Mus musculus PDZ domain-containing protein GIPC1 (Gipc1) [Q9Z0G0]

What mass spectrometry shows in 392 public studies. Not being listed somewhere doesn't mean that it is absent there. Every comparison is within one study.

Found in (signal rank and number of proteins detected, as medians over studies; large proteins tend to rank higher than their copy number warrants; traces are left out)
- rectus femoris muscle [rank 580 of 2700 (1 study)]
- lens fiber cells [rank 620 of 2300 (1 study)]
- N9 microglia [rank 1100 of 6300 (1 study)]
- soleus muscle [rank 1100 of 3900 (2 studies, 170 to 2100)]
- cortical astrocytes [rank 1500 of 6500 (1 study)]
- lens [rank 1100 of 3100 (2 studies, 980 to 1100)]
- small cell lung cancer cells [rank 1500 of 5700 (1 study)]
- peripheral nerve [rank 1100 of 2900 (1 study)]
- pancreatic cancer organoids [rank 1500 of 5100 (1 study)]
- LM3 cells [rank 1700 of 5800 (1 study)]
- CGR8 cells [rank 1800 of 6000 (1 study)]
- GT1-7 cells [rank 1400 of 3700 (1 study)]
- pluripotent stem cells [rank 2000 of 7000 (1 study)]
- NSC-34 cells [rank 1900 of 6300 (1 study)]
- mini-oocytes [rank 1900 of 6000 (1 study)]
- mast cells [rank 2000 of 6600 (1 study)]
- midbrain [rank 1800 of 5100 (1 study)]
- mIMCD3 cells [rank 1900 of 5400 (1 study)]
- olfactory bulb [rank 1800 of 5200 (2 studies, 910 to 2800)]
- somites [rank 2200 of 7500 (1 study)]
- bone marrow inflammatory monocytes [rank 2100 of 6700 (1 study)]
- cultured microglia [rank 2200 of 7000 (1 study)]
- C2C12 cells [rank 2100 of 6100 (2 studies, 1700 to 2400)]
- cancer-associated fibroblasts [rank 2000 of 5500 (1 study)]
- MutuDC cells [rank 2100 of 6400 (1 study)]
- CLU177 cells [rank 1700 of 4100 (1 study)]
- B16-F10 cells [rank 2300 of 7400 (1 study)]
- posterior presomitic mesoderm [rank 2300 of 7400 (1 study)]
- cardiac endothelial cells [rank 1300 of 2100 (1 study)]
- Th2 cells [rank 2300 of 7200 (2 studies, 1900 to 2700)]
- calvarial osteoblasts [rank 1900 of 4800 (1 study)]
- retinal progenitor cells [rank 1900 of 4700 (1 study)]
- neuroblastoma tumor [rank 2600 of 8200 (2 studies, 2000 to 3100)]
- primary neurons [rank 2700 of 9200 (1 study)]
- mammary tumor cells [rank 1500 of 2700 (1 study)]
- neocortex [rank 2100 of 5100 (1 study)]
- cerebral cortex [rank 2300 of 6300 (11 studies, middle half 2100 to 2700)]
- 3T3-L1 adipocytes [rank 1600 of 3000 (1 study)]
- embryonic stem cells [rank 2100 of 5200 (20 studies, middle half 1700 to 2600)]
- immortalized macrophages [rank 2100 of 4900 (1 study)]
- embryonic fibroblasts [rank 2400 of 6400 (21 studies, middle half 2100 to 3000)]
- anterior presomitic mesoderm [rank 2600 of 7500 (1 study)]
- AML12 cells [rank 1900 of 4100 (3 studies, 980 to 3100)]
- B16 cells [rank 2300 of 5600 (1 study)]
- embryonic cerebral cortex [rank 2400 of 6200 (2 studies, 2000 to 2700)]
- kidney glomerulus [rank 2800 of 8800 (1 study)]
- lung adenocarcinoma cells [rank 2300 of 5500 (1 study)]
- nucleus accumbens [rank 2300 of 5400 (1 study)]
- thalamus [rank 3000 of 8800 (1 study)]
- C2C12 myotubes [rank 1900 of 3700 (2 studies, 1700 to 2200)]
- MEF cells [rank 2300 of 5100 (1 study)]
- brain [rank 2400 of 5800 (35 studies, middle half 2000 to 2800)]
- ventral tegmental area [rank 1800 of 3200 (1 study)]
- striatum [rank 2400 of 5400 (8 studies, middle half 2000 to 2600)]
- cortico-hippocampal neurons [rank 2000 of 3800 (1 study)]
- blood myeloid cells [rank 2500 of 6000 (1 study)]
- podocytes [rank 2400 of 5500 (2 studies, 2400 to 2500)]
- forebrain [rank 2900 of 7600 (1 study)]
- cortical neurons [rank 2500 of 5500 (7 studies, 1700 to 3400)]
- peritoneal macrophages [rank 2800 of 6800 (1 study)]
- RAW264.7 cells [rank 2400 of 5300 (3 studies, 2300 to 3100)]
- colon [rank 3000 of 8200 (4 studies, 2600 to 3300)]
- mixed forebrain culture [rank 1900 of 3300 (1 study)]
- spinal cord [rank 1900 of 3300 (3 studies, 1900 to 3200)]
- lung fibroblasts [rank 2800 of 7100 (1 study)]
- head [rank 2600 of 5800 (1 study)]
- frontal cortex [rank 2500 of 5400 (2 studies, 2400 to 2600)]
- embryo head [rank 2900 of 7400 (1 study)]
- Hepa 1-6 cells [rank 2700 of 6100 (2 studies, 1500 to 3800)]
- full-grown oocytes [rank 2200 of 4200 (1 study)]
- Ba/F3 cells [rank 2600 of 5700 (1 study)]
- corpus callosum [rank 2500 of 5100 (2 studies)]
- kidney medullary cells [rank 2300 of 4200 (1 study)]
- kidney tubules [rank 2700 of 6100 (2 studies, 2700 to 2800)]
- brainstem [rank 2500 of 5000 (2 studies, 2000 to 3000)]
- J774A.1 cells [rank 2700 of 5900 (1 study)]
- blood progenitor cells [rank 3200 of 8300 (1 study)]
- bone marrow-derived macrophages [rank 2800 of 6300 (6 studies, 2500 to 3400)]
- MIN6 cells [rank 3200 of 8300 (1 study)]
- prefrontal cortex [rank 2600 of 5600 (4 studies, 1900 to 3300)]
- immortalized bone marrow-derived macrophages [rank 2500 of 5100 (3 studies, 1700 to 3100)]
- muscle stem cells [rank 3000 of 6900 (1 study)]
- fetal liver HSPCs [rank 2200 of 3800 (1 study)]
- intestinal crypts [rank 2300 of 4100 (1 study)]
- liver-recruited macrophages [rank 2500 of 4600 (1 study)]
- iKras PDAC cells [rank 2600 of 5100 (1 study)]
- liver endothelial cells [rank 2300 of 4100 (1 study)]
- heart left ventricle [rank 2500 of 4600 (2 studies, 2400 to 2600)]
- spleen [rank 3200 of 7500 (9 studies, middle half 2800 to 3900)]
- paw skin [rank 3100 of 6900 (2 studies, 2800 to 3400)]
- AML cells [rank 2800 of 5600 (1 study)]
- hippocampus [rank 2600 of 4900 (29 studies, middle half 2100 to 2900)]
- KP-1 cells [rank 2300 of 3600 (1 study)]
- mesangial cells [rank 2200 of 3500 (1 study)]
- cultured hippocampal neurons [rank 2500 of 4400 (1 study)]
- left atrium [rank 2800 of 5500 (1 study)]
- oocytes [rank 2600 of 4700 (2 studies, 2400 to 2900)]
- kidney [rank 3000 of 6000 (15 studies, middle half 2700 to 3200)]
- back skin [rank 2300 of 3600 (1 study)]
- BV-2 cells [rank 3000 of 6200 (3 studies, 1800 to 3200)]
- fibroblasts [rank 3100 of 6400 (2 studies)]
- forebrain excitatory neurons [rank 2600 of 4700 (1 study)]
- colon epithelial cells [rank 3000 of 5800 (4 studies, 1500 to 4000)]
- glomeruli [rank 3900 of 9700 (1 study)]
- BMA3.1A7 cells [rank 2900 of 5500 (1 study)]
- cerebellum [rank 3200 of 6600 (5 studies, 3000 to 3800)]
- spinal cord macrophages [rank 3600 of 8400 (1 study)]
- bone marrow [rank 3400 of 7600 (2 studies, 2800 to 4100)]
- bEnd.3 cells [rank 2900 of 5300 (2 studies, 2300 to 3500)]
- hippocampal neurons [rank 3500 of 8000 (1 study)]
- liver sinusoidal endothelial cells [rank 3200 of 6500 (1 study)]
- spermatocytes [rank 3300 of 7000 (1 study)]
- IMG microglial cells [rank 3500 of 7700 (2 studies, 3200 to 3800)]
- stomach [rank 3500 of 7700 (3 studies, 2900 to 3800)]
- blastocyst [rank 2900 of 5200 (2 studies)]
- pancreatic cancer cells [rank 3400 of 7100 (1 study)]
- large intestine [rank 3500 of 7300 (1 study)]
- colon (Mus musculus with Citrobacter rodentium) [rank 2800 of 4700 (1 study)]
- right ventricle [rank 2900 of 5000 (2 studies, 2500 to 3200)]
- macrophages [rank 3000 of 5500 (2 studies, 2800 to 3200)]
- right atrium [rank 3000 of 5500 (2 studies, 2700 to 3400)]
- spinal cord stem cell cultures [rank 2900 of 4900 (1 study)]
- glomerular endothelial cells [rank 2600 of 4000 (1 study)]
- hypothalamus [rank 3400 of 6700 (4 studies, 2700 to 3900)]
- sublingual gland [rank 2600 of 3900 (1 study)]
- lung tumor [rank 3100 of 5500 (1 study)]
- MH22a cells [rank 3300 of 6300 (1 study)]
- NIH-3T3 cells [rank 3200 of 5700 (5 studies, 2400 to 3300)]
- CD8+ T cells [rank 3500 of 6900 (10 studies, middle half 3000 to 4400)]
- activated splenocytes [rank 3000 of 5000 (1 study)]
- tenocytes [rank 3400 of 6200 (1 study)]
- inhibitory forebrain neurons [rank 2600 of 3800 (1 study)]
- T cells [rank 3700 of 7400 (1 study)]
- cortical cultures [rank 2800 of 4200 (1 study)]
- spermatogonia [rank 3300 of 5900 (2 studies, 2400 to 4300)]
- intestinal organoids [rank 2900 of 4600 (1 study)]
- pericytes [rank 3100 of 5000 (1 study)]
- left ventricle [rank 3000 of 4900 (3 studies, 2500 to 3200)]
- dorsal root ganglion [rank 4100 of 8800 (2 studies, 4000 to 4100)]
- γδT17 cells [rank 3400 of 6100 (1 study)]
- ovary [rank 3600 of 6900 (2 studies, 3600 to 3700)]
- colon epithelium (Mus musculus with Citrobacter rodentium) [rank 3500 of 6300 (1 study)]
- retina [rank 3500 of 6100 (5 studies, 2300 to 4200)]
- late 1-cell embryo [rank 3200 of 5200 (2 studies, 2700 to 3700)]
- Th17 cells [rank 3500 of 6000 (1 study)]
- heart [rank 3100 of 4900 (10 studies, middle half 2500 to 3300)]
- activated CD4+ T cells [rank 3000 of 4600 (2 studies, 3000 to 3100)]
- lung [rank 3600 of 6600 (11 studies, middle half 2900 to 3700)]
- testis [rank 4100 of 8400 (3 studies, 4000 to 5000)]
- embryo [rank 3400 of 5700 (1 study)]
- glomerulus [rank 3800 of 7200 (2 studies, 3300 to 4400)]
- cortex [rank 3300 of 5400 (2 studies, 2400 to 4200)]
- sciatic nerve [rank 3600 of 6400 (5 studies, 1300 to 4200)]
- pancreas [rank 3900 of 7400 (2 studies, 3800 to 4000)]
- thymus [rank 4000 of 7900 (2 studies, 4000 to 4100)]
- brown adipose tissue [rank 3800 of 7000 (2 studies, 3500 to 4100)]
- CD4+ T cells [rank 3700 of 6700 (4 studies, 3000 to 4100)]
- ML-1 cells [rank 3800 of 7000 (1 study)]
- cytotoxic T cells [rank 3800 of 6700 (4 studies, 3700 to 4000)]
- visceral adipose tissue [rank 3700 of 6300 (2 studies, 2700 to 4700)]
- gastruloids [rank 3300 of 5000 (1 study)]
- liver [rank 3800 of 6800 (19 studies, middle half 3300 to 4300)]
- primary myoblasts [rank 3600 of 6000 (1 study)]
- E0771 cells [rank 3600 of 6000 (1 study)]
- lymph node T cells [rank 4000 of 7000 (1 study)]
- brain endothelial cells [rank 3800 of 6400 (2 studies, 3700 to 3900)]
- intestinal epithelial cells [rank 4100 of 7300 (1 study)]
- intestine [rank 4200 of 7800 (2 studies, 3800 to 4600)]
- femur [rank 3800 of 6200 (1 study)]
- skin fibroblasts [rank 3600 of 5400 (1 study)]
- small intestine epithelium [rank 3400 of 4900 (1 study)]
- pancreatic epithelial cells [rank 3600 of 5400 (1 study)]
- diaphragm [rank 3800 of 6100 (1 study)]
- hepatoma cells [rank 4600 of 8600 (1 study)]
- small intestine [rank 3900 of 6000 (2 studies, 3000 to 4800)]
- astrocytes [rank 4200 of 6800 (2 studies, 4000 to 4300)]
- gonadal adipose tissue [rank 4000 of 6400 (1 study)]
- gonadal white adipocytes [rank 4400 of 7600 (1 study)]
- preosteoclasts [rank 3800 of 5600 (1 study)]
- neural retina [rank 4100 of 6200 (2 studies, 3400 to 4700)]
- activated B cells [rank 4600 of 7800 (2 studies, 4400 to 4800)]
- microglia [rank 4500 of 7400 (3 studies, 3500 to 6400)]
- forearm bone [rank 4200 of 6400 (1 study)]
- pelvis [rank 4100 of 6100 (1 study)]
- skeletal muscle [rank 4300 of 6500 (3 studies, 2000 to 4300)]
- hematopoietic progenitor cells [rank 4300 of 6600 (1 study)]
- splenic red pulp macrophages [rank 4300 of 6400 (1 study)]
- subcutaneous adipose tissue [rank 5100 of 8700 (1 study)]
- cardiac outflow tract [rank 4400 of 6200 (1 study)]
- subcutaneous white adipose tissue [rank 4600 of 7100 (2 studies, 4100 to 5200)]
- thoracic aorta [rank 5100 of 7900 (1 study)]
- pancreatic islets [rank 5400 of 8500 (2 studies)]

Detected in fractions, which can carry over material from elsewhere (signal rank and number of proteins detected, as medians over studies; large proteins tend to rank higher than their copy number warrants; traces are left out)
- dermal microvascular endothelial cells, extracellular vesicles [rank 700 of 3300 (1 study)]
- epiblast stem cells, chromatin [rank 1000 of 4000 (1 study)]
- lung, nuclear extract [rank 1600 of 7400 (1 study)]
- kidney, nuclear extract [rank 1700 of 7200 (1 study)]
- C2C12 cells, cytoplasm [rank 2000 of 6900 (1 study)]
- bone marrow, cytoplasm [rank 2300 of 8000 (1 study)]

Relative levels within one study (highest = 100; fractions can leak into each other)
- brain 100, kidney 59, liver 28
- BV-2 cells 100, cultured microglia 69, microglia 22
- brain 100, stomach 78, spleen 77, bone marrow 77, down to subcutaneous white adipose tissue 41
- fractions of neural stem cells: cytosol 100, whole 65, nucleus 25
- fractions of 4T1 cells: small extracellular vesicles 100, motile vesicles 45, blebbisomes 31, large extracellular vesicles 25, down to 2800 g pellet 5

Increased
- LPS and IL-4 (24 h) vs naive — CD19+ B cells sorted from lymph nodes of adult C57BL/6 mice — 1.9x (n=3)
- anti-CD40 + IL-4 (40 h) vs naive — B cells purified from lymph nodes of adult C57BL/6 mice — 1.9x (n=3)
- anti-IgM (40 h) vs naive — B cells purified from lymph nodes of adult C57BL/6 mice — 1.9x (n=3)
- anti-IgM + anti-CD40 (40 h) vs naive — B cells purified from lymph nodes of adult C57BL/6 mice — 1.8x (n=3)
- anti-IgM + anti-CD40 + IL-4 (40 h) vs naive — B cells purified from lymph nodes of adult C57BL/6 mice — 2.6x (n=3)
- anti-IgM + IL-4 (40 h) vs naive — B cells purified from lymph nodes of adult C57BL/6 mice — 3.3x (n=3)
- CD3/CD28 stimulation for 48 h vs not stimulated, Foxk1 knockout — CD8+ T cells from wild-type mice — 1.6x (n=4)
- 4 weeks high-fat diet then 4 weeks chow vs 8 weeks regular chow — epididymal visceral white adipose tissue of mice — 3.5x (n=5)
- heterozygous Chchd10 mutant knock-in vs wild type — heart tissue of mice — 1.4x (n=4)
- Pam3CSK4 (100 ng/mL, 6 h) vs untreated — immortalized bone-marrow-derived macrophages from mice — 2.3x (n=3)
- Pam3CSK4 priming then transfected Kdo2-lipid A vs untreated — immortalized bone-marrow-derived macrophages from mice — 1.9x (n=3)
- liver-specific Lonp1 knockout vs wild type — liver of mice — 1.8x (n=3)
- hepatocyte-specific Atg7 knockout vs control — cytoplasmic fraction of livers from 3-month-old C57BL/6 mice — 2.6x
- Ndufs4 knockout vs non-targeting control — allograft tumors of mouse melanoma cells grown in C57BL/6 mice — 1.5x (n=4)
- 4F mini-oocytes (day 21) vs in vivo fully grown oocytes — oocyte-like cells (mini-oocytes) induced in culture from mouse embryonic stem cells vs fully grown oocytes collected from ovaries of mice — 1.9x (n=3)
- valinomycin vs vehicle — mouse NIH-3T3 fibroblasts — quantified only in Valinomycin (n=3)
- cold (5 °C) vs thermoneutral (30 °C), 3 weeks — subcutaneous white adipose tissue of male C57BL/6J mice — 1.5x (n=5)

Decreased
- wild-type C. rodentium-attached cells (6 dpi) vs uninfected — EpCAM+ colonic epithelial cells sorted from distal colon of C57BL/6 mice — 1.7x (n=3)
- CRM12 C. rodentium-attached cells (6 dpi) vs uninfected — EpCAM+ colonic epithelial cells sorted from distal colon of C57BL/6 mice — 1.5x (n=3)
- C. rodentium-attached vs non-attached cells, wild-type infection at 6 dpi — EpCAM+ colonic epithelial cells sorted from distal colon of C57BL/6 mice — 1.4x (n=3)
- C. rodentium-attached vs non-attached cells, CRM12 infection at 6 dpi — EpCAM+ colonic epithelial cells sorted from distal colon of C57BL/6 mice — 1.4x (n=3)
- ZNG1 mutant vs wild type, both with Beng50 — cultured mouse cells with mutant ZNG1 vs cultured mouse cells with wild-type ZNG1 — 1.8x (n=4)
- CYLD-deficient vs wild-type, day 4 of reprogramming — mouse embryonic fibroblasts and early iPSC colonies during reprogramming with Yamanaka factors — 2.4x (n=3)
- 48 h of epiblast-like cell induction vs untreated — mouse embryonic stem cells (E14TG2a) differentiated towards epiblast-like cells — 1.6x (n=4)
- 72 h of epiblast-like cell induction vs untreated — mouse embryonic stem cells (E14TG2a) differentiated towards epiblast-like cells — 1.6x (n=4)
- serum/LIF steady state vs 2iL ground state — mouse E14Tg2a embryonic stem cells — 2.9x (n=3)
- 2iL to serum/LIF for 7 days vs 2iL — mouse E14Tg2a embryonic stem cells — 1.6x (n=3)
- differentiated enterocyte-like state (Wnt inhibition with IWP-2) vs crypt-like state (Wnt stimulation with CHIR99021) — mini-gut organoids grown from mouse Lgr5+ intestinal stem cells in Matrigel — 1.5x (n=3)
- differentiated (Wnt inhibition, IWP-2) vs crypt-like (Wnt stimulation, CHIR99021) — mini-gut organoids grown in Matrigel from mouse Lgr5+ intestinal stem cells — 1.5x (n=3)
- osmotic stress (sucrose 450 mosm/L, 24 h) vs control medium, both mock transfected — mouse embryonic fibroblast (MEF) cells — 1.5x (n=5)
- osmotic stress (sucrose 450 mosm/L, 24 h) vs control medium, both Bpgm knockdown — mouse embryonic fibroblast (MEF) cells — 1.6x (n=5)

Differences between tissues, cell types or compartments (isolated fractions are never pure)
- MoVes vs small EVs — extracellular vesicles from mouse 4T1 breast cancer cells — 2x lower (n=3)
- MoVes vs large EVs — extracellular vesicles from mouse 4T1 breast cancer cells — 1.5x higher (n=3)
- brain capillary fraction vs whole brain lysate — Mus musculus — 3.3x higher (n=4)
- isolated brain endothelial cells vs full brain tissue — Mus musculus — 1.9x lower (n=4)
- cerebellum vs frontal cortex — Mus musculus — 1.6x lower (n=8)
- dorsal spinal cord vs dorsal root ganglia — Mus musculus — 1.6x higher (n=6)
- kidney vs brain — Mus musculus — 1.7x lower (n=2)
- kidney vs brain — Mus musculus — 1.3x lower (n=2)
- kidney vs liver, ZT4 — Mus musculus nuclear extract — 3.4x higher (n=3)
- kidney vs liver, ZT7 — Mus musculus nuclear extract — 3x higher (n=3)
- kidney vs liver, ZT10 — Mus musculus nuclear extract — 2.7x higher (n=3)
- liver vs brain — Mus musculus — 3.6x lower (n=2)
- liver vs brain — Mus musculus — 1.4x lower (n=2)
- lung vs liver, ZT7 — Mus musculus nuclear extract — 3.7x higher (n=3)
- lung vs liver, ZT10 — Mus musculus nuclear extract — 2.9x higher (n=3)
- nucleus vs whole cell input — mouse neural stem cells — 2.5x lower (n=4)
- nucleus vs cytosol — mouse neural stem cells — 3.9x lower (n=4)
- TIS vs parental cell lysate — Mus musculus T-cell blasts — 26x higher (n=3)
- exosomes vs parental cell lysate — Mus musculus T-cell blasts — 5.5x higher (n=3)

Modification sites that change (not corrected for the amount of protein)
- T238 phosphorylation (Q9Z0G0): 72 h of epiblast-like cell induction vs untreated — mouse embryonic stem cells (E14TG2a) differentiated towards epiblast-like cells — 5.5x lower (n=4)
- T238 phosphorylation (Q9Z0G0): 4OHT induction of cRAF-ErT2 (2 h) vs non-induced, both with DMSO — Erk1-knockout, Erk2-null mouse embryonic stem cells expressing analogue-sensitive Erk2 Q103A and inducible cRAF-ErT2 — 1.6x lower (n=3)
- T242 phosphorylation (Q9Z0G0): 30 min of epiblast-like cell induction vs untreated — mouse embryonic stem cells (E14TG2a) differentiated towards epiblast-like cells — 5.8x lower (n=4)
- T242 phosphorylation (Q9Z0G0): 72 h of epiblast-like cell induction vs untreated — mouse embryonic stem cells (E14TG2a) differentiated towards epiblast-like cells — 4.6x lower (n=4)